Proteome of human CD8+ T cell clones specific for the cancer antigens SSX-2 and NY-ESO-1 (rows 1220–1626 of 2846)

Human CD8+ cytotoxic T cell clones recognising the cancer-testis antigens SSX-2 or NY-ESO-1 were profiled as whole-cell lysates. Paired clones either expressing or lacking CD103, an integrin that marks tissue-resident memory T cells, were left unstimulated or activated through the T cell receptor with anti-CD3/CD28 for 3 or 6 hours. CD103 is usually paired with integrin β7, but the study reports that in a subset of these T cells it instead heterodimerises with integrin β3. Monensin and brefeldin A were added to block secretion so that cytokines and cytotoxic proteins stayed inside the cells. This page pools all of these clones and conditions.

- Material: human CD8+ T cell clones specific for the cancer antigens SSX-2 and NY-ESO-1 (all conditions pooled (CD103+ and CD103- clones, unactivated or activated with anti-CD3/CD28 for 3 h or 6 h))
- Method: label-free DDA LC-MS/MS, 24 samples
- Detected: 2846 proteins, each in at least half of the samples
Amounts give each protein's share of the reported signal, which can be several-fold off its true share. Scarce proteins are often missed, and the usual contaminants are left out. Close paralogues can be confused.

Gene name,Abundance (ppm)
IARS2,86
SNRNP40,86
VARS1,85
GCDH,85
PBXIP1,85
VCL,85
SKIC8,85
IKZF1,85
SNRPA1,84
TFAM,84
SLC27A2,84
DERL1,84
TRAV12-2,84
PITPNA,84
OCIAD1,84
DDX39A,84
CELF2,83
CHCHD3,83
DYNC1I2,83
PRF1,83
UBE2K,83
PCK2/PCK1,83
KIF5B/KIF5A/KIF5C,83
GLS,83
TAPBP,82
APOBEC3C/APOBEC3F,82
MOB1B,82
SKAP1,82
UNC13D,82
SNRPE,81
CISD1,81
SFT2D2,81
PBDC1,81
TTLL12,81
RRAS2/RRAS,81
ADD1,81
PTGDR2,81
PITPNB,81
LIPA,80
KDELR1,80
SMC3,80
RAB6A/RAB6B,80
HDGFL2,80
CD99,80
HMOX2,80
MPDU1,79
ACIN1,79
MICOS13,79
GMPPA,79
SFXN3,79
STMN1,79
ABR/BCR,79
GRK2/GRK3,79
IPO7,78
LZTFL1,78
NCBP1,78
EIF4G1/EIF4G3,78
PTPN11,78
DRAP1,78
PRKAG1/PRKAG2,78
QARS1,77
SUPT6H,77
NASP,77
DEF6/DNAI7,77
ARHGAP4,77
PRKAA1/PRKAA2,77
EIF1AX/EIF1AY,76
BCLAF1,75
GNAS,75
RTN4,75
LRRC47,75
ACADSB,75
RAP1GDS1,75
IST1,75
HLA-F,75
HAGH,75
PPP3CA,74
ELMO2,74
CREB1/ATF1,74
BABAM2,74
PDLIM2,74
KPNA4,74
SLC7A5,74
SMS,74
FLII,73
PLAA,73
RAG1,73
DYNLL1/DYNLL2,73
SEMA4D,73
GIT2,73
KYAT3/KYAT1,73
SRSF6,73
UBA7,73
MANF,72
NOMO2,72
GPD2,72
RALA,72
LPCAT2,72
PPIH,72
TMEM258,72
LRRC59,72
SNX18,72
GCN1,72
ARHGEF6,72
ARL8B,71
DRG1,71
ECHDC1,71
PPM1G,71
EIF3J,71
LUC7L3,71
CHORDC1,71
ACAD9,71
EIF4E,70
TMED7,70
OCC1,70
CD9,70
FLOT2,70
RSU1,70
HSDL2,70
TMA7,70
SEPHS1,70
NAGK,70
NRBP1,70
PDCD10,69
MPI,69
BPNT1,69
PSME3,69
PACS1,69
PXN,69
MTREX,69
TRA2A,69
HEBP2,69
FLOT1,68
PCYT1A/PCYT1B,68
UPP1,68
PSTPIP1,68
CYBC1,68
OSBP/OSBP2,68
CPSF7,67
ASMTL,67
ARHGAP30/ARHGAP32/ARHGAP33,67
ELOB,67
NAGA,67
TMED4,67
EMP3,67
PLEC/CENPB,67
FKBP8,67
DTX3L,67
TRAF3IP3,66
UFC1,66
ENOPH1,66
SUGT1,66
BDH2,66
SEPTIN8,66
SLAMF6,66
SRM,66
WDR82,66
CNIH4,66
NAT10/C11orf98,66
STK38,66
EIF4B,66
SDHC,66
NFKB1,65
RAB2A,65
ADSL,65
AFG3L2/ANK2,65
LETM1,65
COPZ1,65
NDRG3,65
CD70,65
PRKAB1/PRKAB2,65
AP2A2,65
CBX1,65
VAV1,65
DYNC1LI1,64
ITGAX,64
GLYR1,64
LANCL1,64
SEC23B,64
FAM120A,64
USP39,64
NDUFA12,64
GNPDA1,64
PPIL3,63
STK39,63
CASP8,63
TRPV2,63
MAT2B,63
TOP2B,63
CPPED1,63
ILK,63
TCERG1/TCERG1L,63
SMCHD1,63
RAP2B,63
ISOC1,63
DDX46,63
DNAJC3,63
ARL6IP4,63
BTN3A3/BTN3A2/BTN3A1,63
TM9SF3,63
RPL36AL,62
PMPCB,62
SLC16A3,62
PTK2B,62
UBXN1,62
DUT,62
SCAMP3,62
TMEM205,62
PDS5A,62
LRBA,62
KIF2A,62
GPX1,62
DPP9/DPP8,62
ARHGAP9,61
UBR4,61
HNRNPLL,61
SAP18,61
RPS6KA5/RPS6KA4,61
NUDC,60
PRDX4,60
THYN1,60
ACSS1,60
ACOT2,60
HSPH1,60
CDV3,60
SCP2,60
ACSL4,60
LSM14A,60
UBAP2L,60
FUNDC2,60
CHD3,60
SMU1,59
SAMD9L,59
KLC1/KLC2,59
NEK9,59
LRRC8C,59
PCYOX1,59
DDI2,59
NAXE,59
RPL36A,59
STK24,58
NSFL1C,58
UBE2V2,58
EMD,58
WDR18,58
TMEM106B,58
CAMK4,58
CSNK2B,58
IDH3G,58
UPF1,58
PIN1,58
HSP90AB4P,57
EIF2AK2,57
RAB21,57
APOBR,57
CENPE,57
WBP11,57
PSPC1,57
AGAP2,57
G3BP2,57
NPC1,57
TNPO3,57
SLC25A4,56
BCAP31,56
TPD52,56
MAP4K1,56
RFTN1,56
RIGI,56
XPO7,56
SMARCA5/SMARCA1,56
ALDH6A1,56
TIMM44,56
MT-ND1,56
DDX23,56
SMNDC1,56
ZC3HAV1,56
TPMT,56
BRCC3,56
WDFY1,56
GSDMD,56
UBA5,56
RBM25,56
TMOD3,55
STAT5A,55
HLF,55
SCAMP1,55
SPTAN1,55
PCYOX1L,55
CTPS1/CTPS2,55
GPX4,55
AGL,55
RANGAP1,55
FKBP2,55
STAG2,55
OSBPL8,55
PLEKHO2,55
PEPD,55
CHD4,54
SNU13,54
DARS2,54
GFPT1/GFPT2,54
NDUFV2,54
ATAD3A/ATAD3B/ATAD3C,54
CST7,54
GAA,54
PSD4,54
STXBP3,54
RAD23A,54
UFL1,54
THOP1,54
HSD17B12,53
BLVRA,53
DSP,53
OPA1,53
RAD50/SYCE1,53
LAMTOR1,53
PSMB7,53
USP15/USP4,53
DDX42,53
HLA-DMB,53
INTS3,53
NUP93,53
PRKD2/PRKD3/PRKD1,53
GNG2,53
PRPF4,52
SIGMAR1,52
TRAP1,52
MAPKAPK3,52
ALG5,52
PPP1R8,52
ACAP2,52
RBM12,52
ACADS,51
CHMP4B,51
ADPGK,51
PLBD2,51
SLK,51
EMC1,51
EPB41/EPB41L3,51
CISD2,51
PMPCA,51
CUL2,51
PLIN3,51
XPOT,50
DNAJA1,50
IFT25,50
CNBP,50
SYMPK,50
MT-ND2,50
UBTF,50
GAK,50
GOLT1B,50
MTCL2,50
TCAF2,50
SNX1,50
MCM3,50
PLEKHF1/PLEKHF2,50
OVCA2,49
EIF4H,49
PRPSAP2,49
TBK1,49
FAF2,49
TFG,49
PURB,49
CCAR1,49
IFI35,49
STX4,49
OPTN,49
SH3GLB1,48
RANBP9,48
POLR2H,48
MBD2,48
APOL2,48
SEC61G,48
SRPRB,48
NPTN,48
NIF3L1,48
OTULIN,48
QDPR,48
TRAPPC4,48
AP3D1,48
SCRN2,47
SOS1,47
UROD,47
SART1,47
IDS,47
APIP,47
NIPSNAP3A,47
NCSTN,47
PPM1A,47
NADSYN1,47
MCCC2,47
MCM7,47
RUNX2,47
GLIPR1,47
MTCH1,47
HIBCH,47
MAVS,47
ZC3H15,46
TXNIP,46
CD6,46
CALU,46
TCOF1,46
PKN1,46
CAD,46
TIGAR,46
STX3,46